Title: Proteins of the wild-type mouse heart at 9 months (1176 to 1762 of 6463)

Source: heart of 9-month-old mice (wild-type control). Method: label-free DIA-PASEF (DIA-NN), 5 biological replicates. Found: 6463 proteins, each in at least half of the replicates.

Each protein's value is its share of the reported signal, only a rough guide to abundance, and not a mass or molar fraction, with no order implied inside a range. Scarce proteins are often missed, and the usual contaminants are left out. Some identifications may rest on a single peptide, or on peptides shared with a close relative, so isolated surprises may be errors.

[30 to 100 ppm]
Gene name	Protein
A0A571BDS0	
Aamdc	Mth938 domain-containing protein
Abcb11	Bile salt export pump
Abcf1	ATP-binding cassette sub-family F member 1
Abhd12	Lysophosphatidylserine lipase ABHD12
Abhd14b	Putative protein-lysine deacylase ABHD14B
Abhd16a	Phosphatidylserine lipase ABHD16A
Abracl	Costars family protein ABRACL
Ace	Angiotensin-converting enzyme
Acin1	Apoptotic chromatin condensation inducer in the nucleus
Acly	ATP-citrate synthase
Acot7	Cytosolic acyl coenzyme A thioester hydrolase
Acox3	Peroxisomal acyl-coenzyme A oxidase 3
Acp1	Low molecular weight phosphotyrosine protein phosphatase
Acsm5	Acyl-coenzyme A synthetase ACSM5, mitochondrial
Acta1	Actin, alpha skeletal muscle
Actg2	Actin, gamma-enteric smooth muscle
Acy1	Aminoacylase-1
Acy3	N-acyl-aromatic-L-amino acid amidohydrolase (carboxylate-forming)
Adck1	AarF domain-containing protein kinase 1
Afdn	Afadin
Afg2a	ATPase family gene 2 protein homolog A
Afm	Afamin
Agk	Acylglycerol kinase, mitochondrial
Ago2	Protein argonaute-2
Agrn	Agrin
Ahsa1	Activator of 90 kDa heat shock protein ATPase homolog 1
Aimp1	Aminoacyl tRNA synthase complex-interacting multifunctional protein 1
Alad	Delta-aminolevulinic acid dehydratase
Aldh1b1	Aldehyde dehydrogenase X, mitochondrial
Aldh3a2	Aldehyde dehydrogenase family 3 member A2
Aldh9a1	4-trimethylaminobutyraldehyde dehydrogenase
Alpl	Alkaline phosphatase, tissue-nonspecific isozyme
Ank3	Ankyrin-3
Anp32b	Acidic leucine-rich nuclear phosphoprotein 32 family member B
Anpep	Aminopeptidase N
Anxa1	Annexin A1
Anxa4	Annexin A4
Aoc3	Amine oxidase [copper-containing] 3
Ap1b1	AP-1 complex subunit beta-1
Ap1g1	AP-1 complex subunit gamma-1
Ap1m1	AP-1 complex subunit mu-1
Ap2s1	AP-2 complex subunit sigma
Ap3b1	AP-3 complex subunit beta-1
Apip	Methylthioribulose-1-phosphate dehydratase
Apmap	Adipocyte plasma membrane-associated protein
Appl1	DCC-interacting protein 13-alpha
Arcn1	Coatomer subunit delta
Arfgap2	ADP-ribosylation factor GTPase-activating protein 2
Arfgef2	Brefeldin A-inhibited guanine nucleotide-exchange protein 2
Armh1	Armadillo-like helical domain containing 1
Arpc1b	Actin-related protein 2/3 complex subunit 1B
Arpc4	Actin-related protein 2/3 complex subunit 4
Arpc5l	Actin-related protein 2/3 complex subunit 5-like protein
Asah1	Acid ceramidase
Asb6	Ankyrin repeat and SOCS box protein 6
Atl2	Atlastin-2
Atox1	Copper transport protein ATOX1
Atp1b3	Sodium/potassium-transporting ATPase subunit beta-3
Atp2b1	Plasma membrane calcium-transporting ATPase 1
Atp6v1b2	V-type proton ATPase subunit B, brain isoform
Atxn2l	Ataxin-2-like protein
Banf1	Barrier-to-autointegration factor
Bcl6	B-cell lymphoma 6 protein homolog
Bgn	Biglycan
Birc6	Dual E2 ubiquitin-conjugating enzyme/E3 ubiquitin-protein ligase BIRC6
Blmh	Bleomycin hydrolase
Bola1	BolA-like protein 1
Bola3	BolA-like protein 3
Bpnt1	3'(2'),5'-bisphosphate nucleotidase 1
Bri3bp	BRI3-binding protein
Btf3l4	Transcription factor BTF3 homolog 4
C5	Complement C5
Cad	Multifunctional protein CAD
Cap1	Adenylyl cyclase-associated protein 1
Caprin1	Caprin-1
Cars1	Cysteine--tRNA ligase, cytoplasmic
Cav2	Caveolin-2
Cbr2	Carbonyl reductase [NADPH] 2
Ccdc124	Coiled-coil domain-containing protein 124
Ccdc22	Coiled-coil domain-containing protein 22
Ccdc90b	Coiled-coil domain-containing protein 90B, mitochondrial
Cd47	Leukocyte surface antigen CD47
Cdk5	Cyclin-dependent kinase 5
Chd4	Chromodomain-helicase-DNA-binding protein 4
Chp1	Calcineurin B homologous protein 1
Cisd2	CDGSH iron-sulfur domain-containing protein 2
Cisd3	CDGSH iron-sulfur domain-containing protein 3, mitochondrial
Ckap5	Cytoskeleton-associated protein 5
Clasp1	CLIP-associating protein 1
Clic1	Chloride intracellular channel protein 1
Clint1	Clathrin interactor 1
Clpp	ATP-dependent Clp protease proteolytic subunit, mitochondrial
Clpx	ATP-dependent clpX-like chaperone, mitochondrial
Cmc2	COX assembly mitochondrial protein 2 homolog
Cmpk2	UMP-CMP kinase 2, mitochondrial
Cnpy2	Protein canopy homolog 2
Coasy	Bifunctional coenzyme A synthase
Col14a1	Collagen alpha-1(XIV) chain
Col18a1	Collagen alpha-1(XVIII) chain
Col4a1	Collagen alpha-1(IV) chain
Copg1	Coatomer subunit gamma-1
Copg2	Coatomer subunit gamma-2
Cops4	COP9 signalosome complex subunit 4
Cops5	COP9 signalosome complex subunit 5
Coro1b	Coronin-1B
Coro6	Coronin-6
Cox7a2l	Cytochrome c oxidase subunit 7A2-like, mitochondrial
Cpn2	Carboxypeptidase N subunit 2
Cpt1a	Carnitine O-palmitoyltransferase 1, liver isoform
Crk	Adapter molecule crk
Crkl	Crk-like protein
Cryz	Quinone oxidoreductase
Csnk2a1	Casein kinase II subunit alpha
Csrp1	Cysteine and glycine-rich protein 1
Cstb	Cystatin-B
Ctbp1	C-terminal-binding protein 1
Cul2	Cullin-2
Cul3	Cullin-3
Cul4a	Cullin-4A
Cyb5r1	NADH-cytochrome b5 reductase 1
Cyfip1	Cytoplasmic FMR1-interacting protein 1
Cygb	Cytoglobin
Cyp4b1	Cytochrome P450 4B1
Cyrib	CYFIP-related Rac1 interactor B
Czib	CXXC motif containing zinc binding protein
Dars2	Aspartate--tRNA ligase, mitochondrial
Dcakd	Dephospho-CoA kinase domain-containing protein
Dcun1d1	DCN1-like protein 1
Ddx17	Probable ATP-dependent RNA helicase DDX17
Ddx6	Probable ATP-dependent RNA helicase DDX6
Dhrs1	Dehydrogenase/reductase SDR family member 1
Dhrs7	Dehydrogenase/reductase SDR family member 7
Dlg1	Disks large homolog 1
Dmac2l	ATP synthase subunit s, mitochondrial
Dnaja4	DnaJ homolog subfamily A member 4
Dnajb4	DnaJ homolog subfamily B member 4
Dpp3	Dipeptidyl peptidase 3
Dpysl3	Dihydropyrimidinase-related protein 3
Dtna	Dystrobrevin alpha
Dusp23	Dual specificity protein phosphatase 23
Dut	Deoxyuridine 5'-triphosphate nucleotidohydrolase
Dync1i2	Cytoplasmic dynein 1 intermediate chain 2
Dynlrb1	Dynein light chain roadblock-type 1
Ears2	Nondiscriminating glutamyl-tRNA synthetase EARS2, mitochondrial
Echdc1	Ethylmalonyl-CoA decarboxylase
Echdc2	Enoyl-CoA hydratase domain-containing protein 2, mitochondrial
Ecsit	Evolutionarily conserved signaling intermediate in Toll pathway, mitochondrial
Eef1b	Elongation factor 1-beta
Efhd2	EF-hand domain-containing protein D2
Efr3a	Protein EFR3 homolog A
Eftud2	116 kDa U5 small nuclear ribonucleoprotein component
Egfr	Epidermal growth factor receptor
Ehbp1l1	EH domain-binding protein 1-like protein 1
Ehhadh	Peroxisomal bifunctional enzyme
Eif2s1	Eukaryotic translation initiation factor 2 subunit 1
Eif3d	Eukaryotic translation initiation factor 3 subunit D
Eif3f	Eukaryotic translation initiation factor 3 subunit F
Eif3i	Eukaryotic translation initiation factor 3 subunit I
Eif4e	Eukaryotic translation initiation factor 4E
Eif4h	Eukaryotic translation initiation factor 4H
Eif5	Eukaryotic translation initiation factor 5
Eif5b	Eukaryotic translation initiation factor 5B
Eloc	Elongin-C
Elp5	Elongator complex protein 5
Emc1	ER membrane protein complex subunit 1
Eml1	Echinoderm microtubule-associated protein-like 1
Enpep	Glutamyl aminopeptidase
Erap1	Endoplasmic reticulum aminopeptidase 1
Erp44	Endoplasmic reticulum resident protein 44
Etf1	Eukaryotic peptide chain release factor subunit 1
Etfrf1	Electron transfer flavoprotein regulatory factor 1
F13a1	Coagulation factor XIII A chain
FAM120A	Constitutive coactivator of PPAR-gamma-like protein 1
Fam136a	Protein FAM136A
Fam234a	Protein FAM234A
Fars2	Phenylalanine--tRNA ligase, mitochondrial
Farsa	Phenylalanine--tRNA ligase alpha subunit
Fbp2	Fructose-1,6-bisphosphatase isozyme 2
Fdx1	Adrenodoxin, mitochondrial
Fetub	Fetuin-B
Fgf1	Fibroblast growth factor 1
Fhod3	FH1/FH2 domain-containing protein 3
Fis1	Mitochondrial fission 1 protein
Fkbp1a	Peptidyl-prolyl cis-trans isomerase FKBP1A
Fkbp5	Peptidyl-prolyl cis-trans isomerase FKBP5
Flot1	Flotillin-1
Flot2	Flotillin-2
Fmo1	Flavin-containing monooxygenase 1
Fmo2	Dimethylaniline monooxygenase [N-oxide-forming] 2
Fn3k	Fructosamine-3-kinase
Fsd2	Fibronectin type III and SPRY domain-containing protein 2
Fubp1	Far upstream element-binding protein 1
Fundc2	FUN14 domain-containing protein 2
Fus	RNA-binding protein FUS
Fxr1	RNA-binding protein FXR1
Fyco1	FYVE and coiled-coil domain-containing protein 1
G6pdx	Glucose-6-phosphate 1-dehydrogenase X
Gal3st4	Galactose-3-O-sulfotransferase 4
Galm	Galactose mutarotase
Gbf1	Golgi-specific brefeldin A-resistance guanine nucleotide exchange factor 1
Gckr	Glucokinase regulatory protein
Gdf10	Growth/differentiation factor 10
Gfer	FAD-linked sulfhydryl oxidase ALR
Glg1	Golgi apparatus protein 1
Glrx	Glutaredoxin-1
Gls	Glutaminase kidney isoform, mitochondrial
Glul	Glutamine synthetase
Gm56451	Predicted gene, 56451
Gmps	GMP synthase [glutamine-hydrolyzing]
Gna11	Guanine nucleotide-binding protein subunit alpha-11
Golgb1	Golgb1 protein
Gpam	Glycerol-3-phosphate acyltransferase 1, mitochondrial
Gpcpd1	Glycerophosphocholine phosphodiesterase GPCPD1
Gpihbp1	Glycosylphosphatidylinositol-anchored high density lipoprotein-binding protein 1
Gpx3	Glutathione peroxidase 3
Grsf1	G-rich sequence factor 1
Gspt1	Eukaryotic peptide chain release factor GTP-binding subunit ERF3A
Gsr	Glutathione reductase, mitochondrial
Gss	Glutathione synthetase
Gstt1	Glutathione S-transferase theta-1
Gvin1	Interferon-induced very large GTPase 1
H1-5	Histone H1.5
H2-D1	H-2 class I histocompatibility antigen, D-B alpha chain
H6pd	GDH/6PGL endoplasmic bifunctional protein
Higd1a	HIG1 domain family member 1A, mitochondrial
Hmbs	Porphobilinogen deaminase
Hmgb2	High mobility group protein B2
Hmox2	Heme oxygenase 2
Hnrnpc	Heterogeneous nuclear ribonucleoproteins C1/C2
Hnrnpr	Heterogeneous nuclear ribonucleoprotein Q
Hnrnpul2	Heterogeneous nuclear ribonucleoprotein U-like protein 2
Hopx	Homeodomain-only protein
Hp1bp3	Heterochromatin protein 1-binding protein 3
Hscb	Iron-sulfur cluster co-chaperone protein HscB
Hspa4l	Heat shock 70 kDa protein 4L
Hsph1	Heat shock protein 105 kDa
Hyou1	Hypoxia up-regulated protein 1
Iba57	Iron-sulfur cluster assembly factor IBA57, mitochondrial
Igf2r	Cation-independent mannose-6-phosphate receptor
Ighg2b	Immunoglobulin heavy constant gamma 2B
Igkv5-39	Immunoglobulin kappa variable 5-39
Ilf3	Interleukin enhancer-binding factor 3
Impa1	Inositol monophosphatase 1
Impdh2	Inosine-5'-monophosphate dehydrogenase 2
Inpp5a	Inositol polyphosphate-5-phosphatase A
Inppl1	Phosphatidylinositol 3,4,5-trisphosphate 5-phosphatase 2
Ipo7	Importin-7
Irgm1	Immunity-related GTPase family M protein 1
Isg15	Ubiquitin-like protein ISG15
Isoc1	Isochorismatase domain-containing protein 1
Itga1	Integrin alpha-1
Itga3	Integrin alpha-3
Itga6	Integrin alpha-6
Itih1	Inter-alpha-trypsin inhibitor heavy chain H1
Itpa	Inosine triphosphate pyrophosphatase
Klc4	Kinesin light chain 4
Lactb	Serine beta-lactamase-like protein LACTB, mitochondrial
Lamp2	Lysosome-associated membrane glycoprotein 2
Lancl1	Glutathione S-transferase LANCL1
Lclat1	Lysocardiolipin acyltransferase 1
Ldhd	Probable D-lactate dehydrogenase, mitochondrial
Lin7c	Protein lin-7 homolog C
Lman1	Protein ERGIC-53
Lrrc47	Leucine-rich repeat-containing protein 47
Lyrm4	LYR motif-containing protein 4
Lyrm7	Complex III assembly factor LYRM7
Lzic	Protein LZIC
Maip1	m-AAA protease-interacting protein 1, mitochondrial
Man2c1	Alpha-mannosidase 2C1
Maoa	Amine oxidase [flavin-containing] A
Map2k2	Dual specificity mitogen-activated protein kinase kinase 2
Map2k4	Dual specificity mitogen-activated protein kinase kinase 4
Map3k19	Mitogen-activated protein kinase kinase kinase 19
Map3k20	Mitogen-activated protein kinase kinase kinase 20
Mapk3	Mitogen-activated protein kinase 3
Mapre1	Microtubule-associated protein RP/EB family member 1
Mapre2	Microtubule-associated protein RP/EB family member 2
Marcks	Myristoylated alanine-rich C-kinase substrate
Marf1	Meiosis regulator and mRNA stability factor 1
Mars2	Methionine--tRNA ligase, mitochondrial
Mat2a	S-adenosylmethionine synthase isoform type-2
Mcts1	Malignant T-cell-amplified sequence 1
Mcur1	Mitochondrial calcium uniporter regulator 1
Mdp1	Magnesium-dependent phosphatase 1
Mecp2	Methyl-CpG-binding protein 2
Memo1	Protein MEMO1
Metap2	Methionine aminopeptidase 2
Mfge8	Lactadherin
Mia2	Melanoma inhibitory activity protein 2
Mia3	Transport and Golgi organization protein 1 homolog
Micos13	MICOS complex subunit MIC13
Mix23	Protein MIX23
Mki67	Proliferation marker protein Ki-67
Mlec	Malectin
Mmaa	Methylmalonic aciduria type A homolog, mitochondrial
Mpv17	Mitochondrial inner membrane protein Mpv17
Mrc1	Macrophage mannose receptor 1
Mri1	Methylthioribose-1-phosphate isomerase
Mrpl12	Large ribosomal subunit protein bL12m
Mrpl15	Large ribosomal subunit protein uL15m
Mrpl17	Large ribosomal subunit protein bL17m
Mrpl3	Large ribosomal subunit protein uL3m
Mrpl37	Large ribosomal subunit protein mL37
Mrpl38	Large ribosomal subunit protein mL38
Mrpl39	Large ribosomal subunit protein mL39
Mrpl4	Large ribosomal subunit protein uL4m
Mrpl41	Large ribosomal subunit protein mL41
Mrpl45	Large ribosomal subunit protein mL45
Mrpl47	Large ribosomal subunit protein uL29m
Mrpl50	Large ribosomal subunit protein mL50
Mrpl58	Large ribosomal subunit protein mL62
Mrps23	Small ribosomal subunit protein mS23
Mrps27	Small ribosomal subunit protein mS27
Mrps31	Small ribosomal subunit protein mS31
Mrps5	Small ribosomal subunit protein uS5m
Mrps7	Small ribosomal subunit protein uS7m
Mrps9	Small ribosomal subunit protein uS9m
Mrrf	Ribosome-recycling factor, mitochondrial
Msrb3	Methionine-R-sulfoxide reductase B3, mitochondrial
mt-Nd2	NADH-ubiquinone oxidoreductase chain 2
Mtap	S-methyl-5'-thioadenosine phosphorylase
Mtch1	Mitochondrial carrier homolog 1
Mtdh	Protein LYRIC
Mterf2	Transcription termination factor 2, mitochondrial
Mtfr1l	Mitochondrial fission regulator 1-like
Mtm1	Myotubularin
Mtor	Serine/threonine-protein kinase mTOR
Mtpn	Myotrophin
Mup14	Major urinary protein 12
Myh10	Myosin-10
Myl1	Myosin light chain 1/3, skeletal muscle isoform
Mylk	Myosin light chain kinase, smooth muscle
Myzap	Myocardial zonula adherens protein
Naa15	N-alpha-acetyltransferase 15, NatA auxiliary subunit
Nae1	NEDD8-activating enzyme E1 regulatory subunit
Napa	Alpha-soluble NSF attachment protein
Naprt	Nicotinate phosphoribosyltransferase
Nars1	Asparagine--tRNA ligase, cytoplasmic
Nckap1l	Nck-associated protein 1-like
Ndufaf2	NADH dehydrogenase [ubiquinone] 1 alpha subcomplex assembly factor 2
Ndufaf5	Arginine-hydroxylase NDUFAF5, mitochondrial
Ndufaf7	Protein arginine methyltransferase NDUFAF7, mitochondrial
Nhlrc2	NHL repeat-containing protein 2
Nif3l1	NIF3-like protein 1
Nit1	Deaminated glutathione amidase
Nol3	Nucleolar protein 3
Nomo1	BOS complex subunit NOMO1
Npepl1	Probable aminopeptidase NPEPL1
Nploc4	Nuclear protein localization protein 4 homolog
Npm1	Nucleophosmin
Nrdc	Nardilysin
Nt5c1a	Cytosolic 5'-nucleotidase 1A
Nt5c2	Cytosolic purine 5'-nucleotidase
Nudc	Nuclear migration protein nudC
Nudt2	Bis(5'-nucleosyl)-tetraphosphatase [asymmetrical]
Numa1	Nuclear mitotic apparatus protein 1
Ogt	UDP-N-acetylglucosamine--peptide N-acetylglucosaminyltransferase 110 kDa subunit
Opa3	Optic atrophy 3 protein homolog
Oxsm	3-oxoacyl-[acyl-carrier-protein] synthase, mitochondrial
Pak2	Serine/threonine-protein kinase PAK 2
Pals2	Protein PALS2
Pank4	4'-phosphopantetheine phosphatase
Parp4	Protein mono-ADP-ribosyltransferase PARP4
Parva	Alpha-parvin
Pck2	Phosphoenolpyruvate carboxykinase [GTP], mitochondrial
Pcyox1	Prenylcysteine oxidase 1
Pdcd6	Programmed cell death protein 6
Pex19	Peroxisomal biogenesis factor 19
Pfdn2	Prefoldin subunit 2
Pfkfb1	6-phosphofructo-2-kinase/fructose-2,6-bisphosphatase 1
Pfkp	ATP-dependent 6-phosphofructokinase, platelet type
Pgp	Glycerol-3-phosphate phosphatase
Pgrmc1	Membrane-associated progesterone receptor component 1
Phf20l1	PHD finger protein 20-like protein 1
Phkb	Phosphorylase b kinase regulatory subunit beta
Phyh	Phytanoyl-CoA dioxygenase, peroxisomal
Phyhd1	Phytanoyl-CoA dioxygenase domain-containing protein 1
Pi4ka	Phosphatidylinositol 4-kinase alpha
Picalm	Phosphatidylinositol-binding clathrin assembly protein
Pitpna	Phosphatidylinositol transfer protein alpha isoform
Pitpnb	Phosphatidylinositol transfer protein beta isoform
Plbd1	Phospholipase B-like 1
Plin2	Perilipin-2
Plscr1	Phospholipid scramblase 1
Plxnb2	Plexin-B2
Pm20d2	Xaa-Arg dipeptidase
Popdc2	Popeye domain-containing protein 2
Ppid	Peptidyl-prolyl cis-trans isomerase D
Ppie	Peptidyl-prolyl cis-trans isomerase E
Ppip5k2	Inositol hexakisphosphate and diphosphoinositol-pentakisphosphate kinase 2
Ppm1a	Protein phosphatase 1A
Ppm1b	Protein phosphatase 1B
Ppox	Protoporphyrinogen oxidase
Ppp1cb	Serine/threonine-protein phosphatase PP1-beta catalytic subunit
Ppp1r12c	Protein phosphatase 1 regulatory subunit 12C
Ppp1r14c	Protein phosphatase 1 regulatory subunit 14C
Ppp2r2a	Serine/threonine-protein phosphatase 2A 55 kDa regulatory subunit B alpha isoform
Ppp2r5a	Serine/threonine-protein phosphatase 2A 56 kDa regulatory subunit alpha isoform
Ppp5c	Serine/threonine-protein phosphatase 5
Ppp6r3	Serine/threonine-protein phosphatase 6 regulatory subunit 3
Prdx4	Peroxiredoxin-4
Prelp	Prolargin
Prkaa2	5'-AMP-activated protein kinase catalytic subunit alpha-2
Prkag1	5'-AMP-activated protein kinase subunit gamma-1
Prkcsh	Glucosidase 2 subunit beta
Prodh	Proline dehydrogenase 1, mitochondrial
Prrc2c	Protein PRRC2C
Psma2	Proteasome subunit alpha type-2
Psma3	Proteasome subunit alpha type-3
Psma4	Proteasome subunit alpha type-4
Psma6	Proteasome subunit alpha type-6
Psmb2	Proteasome subunit beta type-2
Psmb3	Proteasome subunit beta type-3
Psmb4	Proteasome subunit beta type-4
Psmd5	26S proteasome non-ATPase regulatory subunit 5
Psmd9	26S proteasome non-ATPase regulatory subunit 9
Psme2	Proteasome activator complex subunit 2
Psme4	Proteasome activator complex subunit 4
Ptcd3	Small ribosomal subunit protein mS39
Ptges3	Prostaglandin E synthase 3
Ptgfrn	Prostaglandin F2 receptor negative regulator
Ptpa	Serine/threonine-protein phosphatase 2A activator
Pura	Transcriptional activator protein Pur-alpha
Q9CY06	Globin domain-containing protein
QNG1	Queuosine 5'-phosphate N-glycosylase/hydrolase
Rab11fip5	Rab11 family-interacting protein 5
Rab12	Ras-related protein Rab-12
Rab18	Ras-related protein Rab-18
Rab1a	Ras-related protein Rab-1A
Rab21	Ras-related protein Rab-21
Rab6a	Ras-related protein Rab-6A
Rabggta	Geranylgeranyl transferase type-2 subunit alpha
Ralb	Ras-related protein Ral-B
Ranbp2	E3 SUMO-protein ligase RanBP2
Rasip1	Ras-interacting protein 1
Rbm38	RNA-binding protein 38
Rbpms	RNA-binding protein with multiple splicing
Rdh14	Retinol dehydrogenase 14
Rhot2	Mitochondrial Rho GTPase 2
Rnf213	E3 ubiquitin-protein ligase RNF213
Rpl10	Large ribosomal subunit protein uL16
Rpl11	Large ribosomal subunit protein uL5
Rpl13a	Large ribosomal subunit protein uL13
Rpl18	Large ribosomal subunit protein eL18
Rpl19	Large ribosomal subunit protein eL19
Rpl21	Large ribosomal subunit protein eL21
Rpl22	Large ribosomal subunit protein eL22
Rpl23	Large ribosomal subunit protein uL14
Rpl24	Large ribosomal subunit protein eL24
Rpl3	Large ribosomal subunit protein uL3
Rpl30	Large ribosomal subunit protein eL30
Rpl31	Large ribosomal subunit protein eL31
Rpl35a	Large ribosomal subunit protein eL33
Rpl38	Large ribosomal subunit protein eL38
Rpl9	Large ribosomal subunit protein uL6
Rpn2	Dolichyl-diphosphooligosaccharide--protein glycosyltransferase subunit 2
Rps23	Small ribosomal subunit protein uS12
Rps5	Small ribosomal subunit protein uS7
Rps6ka3	Ribosomal protein S6 kinase alpha-3
Rps7	Small ribosomal subunit protein eS7
Rras	Ras-related protein R-Ras
Rras2	Ras-related protein R-Ras2
Rtn2	Reticulon-2
Rtn3	Reticulon-3
RTRAF	RNA transcription, translation and transport factor protein
S100a1	Protein S100-A1
S100a13	Protein S100-A13
Samhd1	Deoxynucleoside triphosphate triphosphohydrolase SAMHD1
Scarb2	Lysosome membrane protein 2
Sco1	Protein SCO1 homolog, mitochondrial
Scrn2	Secernin-2
Scrn3	Secernin-3
Sdhaf4	Succinate dehydrogenase assembly factor 4, mitochondrial
Sec16a	Protein transport protein Sec16A
Sec22b	Vesicle-trafficking protein SEC22b
Sec23a	Protein transport protein Sec23A
Sec24c	SEC24 homolog C, COPII coat complex component
Septin11	Septin-11
Septin2	Septin-2
Septin9	Septin-9
Serpina6	Corticosteroid-binding globulin
Serpinb1a	Leukocyte elastase inhibitor A
Serping1	Plasma protease C1 inhibitor
Sf3b2	Splicing factor 3B subunit 2
Sf3b3	Splicing factor 3B subunit 3
Sgcb	Beta-sarcoglycan
Sh3bgr	SH3 domain-binding glutamic acid-rich protein
Sh3bgrl	Adapter Sh3bgrl
Sh3glb1	Endophilin-B1
Sh3glb2	Endophilin-B2
Sirt3	NAD-dependent protein deacetylase sirtuin-3
Slc30a9	Proton-coupled zinc antiporter SLC30A9, mitochondrial
Slk	STE20-like serine/threonine-protein kinase
Smpd2	Sphingomyelin phosphodiesterase 2
Smpx	Small muscular protein
Snx2	Sorting nexin-2
Snx5	Sorting nexin-5
Sord	Sorbitol dehydrogenase
Sptbn2	Spectrin beta chain
Srsf3	Serine/arginine-rich splicing factor 3
Srsf7	Serine/arginine-rich splicing factor 7
Ssbp1	Single-stranded DNA-binding protein, mitochondrial
Stat1	Signal transducer and activator of transcription 1
Stat5b	Signal transducer and activator of transcription 5B
Steap4	Metalloreductase STEAP4
Strap	Serine-threonine kinase receptor-associated protein
Stt3a	Dolichyl-diphosphooligosaccharide--protein glycosyltransferase subunit STT3A
Sun2	SUN domain-containing protein 2
Sync	Syncoilin
Syne1	Nesprin-1
Tardbp	TAR DNA-binding protein 43
Tars2	Threonine--tRNA ligase, mitochondrial
Tars3	Threonine--tRNA ligase 2, cytoplasmic
Tbca	Tubulin-specific chaperone A
Tbcb	Tubulin-folding cofactor B
Tecrl	Trans-2,3-enoyl-CoA reductase-like
Tfrc	Transferrin receptor protein 1
Tha1	L-threonine aldolase
Thop1	Thimet oligopeptidase
Thrap3	Thyroid hormone receptor-associated protein 3
Thy1	Thy-1 membrane glycoprotein
Timm10	Mitochondrial import inner membrane translocase subunit Tim10
Timm29	Mitochondrial import inner membrane translocase subunit Tim29
Timm50	Mitochondrial import inner membrane translocase subunit TIM50
Timm8a1	Mitochondrial import inner membrane translocase subunit Tim8 A
Timm8b	Mitochondrial import inner membrane translocase subunit Tim8 B
Timmdc1	Complex I assembly factor TIMMDC1, mitochondrial
Tinagl1	Tubulointerstitial nephritis antigen-like
Tiprl	TIP41-like protein
Tjp2	Tight junction protein 2
Tmed10	Transmembrane emp24 domain-containing protein 10
Tmed4	Transmembrane emp24 domain-containing protein 4
Tmem43	Transmembrane protein 43
Tmlhe	Trimethyllysine dioxygenase, mitochondrial
Tmt1a	Methyltransferase like 7A1
Tmx1	Thioredoxin-related transmembrane protein 1
Tmx3	Protein disulfide-isomerase TMX3
Tmx4	Thioredoxin-related transmembrane protein 4
Tnks1bp1	182 kDa tankyrase-1-binding protein
Tns2	Tensin-2
Tomm22	Mitochondrial import receptor subunit TOM22 homolog
Tomm40	Mitochondrial import receptor subunit TOM40 homolog
Tor1aip1	Torsin-1A-interacting protein 1
Tpd52l2	Tumor protein D54
Tpm3	Tpm3 protein
Trim28	Transcription intermediary factor 1-beta
Trim54	Tripartite motif-containing protein 54
Trim55	Tripartite motif-containing 55
Trip10	Cdc42-interacting protein 4
Trmu	Mitochondrial tRNA-specific 2-thiouridylase 1
Trnt1	CCA tRNA nucleotidyltransferase 1, mitochondrial
Ttll12	Tubulin--tyrosine ligase-like protein 12
Tubb6	Tubulin beta-6 chain
Twf2	Twinfilin-2
Txn2	Thioredoxin, mitochondrial
Txnrd1	Thioredoxin reductase 1, cytoplasmic
Tymp	Thymidine phosphorylase
Uap1l1	UDP-N-acetylhexosamine pyrophosphorylase-like protein 1
Ube2k	Ubiquitin-conjugating enzyme E2 K
Ube2o	(E3-independent) E2 ubiquitin-conjugating enzyme UBE2O
Ube3a	Ubiquitin-protein ligase E3A
Ubqln1	Ubiquilin-1
Ubxn1	UBX domain-containing protein 1
Ucp3	Putative mitochondrial transporter UCP3
Uqcc2	Ubiquinol-cytochrome c reductase complex assembly factor 2
Usp24	Ubiquitin carboxyl-terminal hydrolase 24
Usp4	Ubiquitin carboxyl-terminal hydrolase 4
Usp47	Ubiquitin carboxyl-terminal hydrolase 47
Usp7	Ubiquitin carboxyl-terminal hydrolase 7
Vars2	Valine--tRNA ligase, mitochondrial
Vat1	Synaptic vesicle membrane protein VAT-1 homolog
Vps13a	Intermembrane lipid transfer protein VPS13A
Vps25	Vacuolar protein-sorting-associated protein 25
Vps36	Vacuolar protein-sorting-associated protein 36
Vps4a	Vacuolar protein sorting-associated protein 4A
Vps4b	Vacuolar protein sorting-associated protein 4B
Wfs1	Wolframin
Wnk1	Serine/threonine-protein kinase WNK1
Xirp2	Xin actin-binding repeat-containing protein 2
Xpnpep1	Xaa-Pro aminopeptidase 1
Yars2	Tyrosine--tRNA ligase, mitochondrial
Yme1l1	ATP-dependent zinc metalloprotease YME1L1
Ywhab	14-3-3 protein beta/alpha
Ywhah	14-3-3 protein eta
Ywhaq	14-3-3 protein theta
Zyx	Zyxin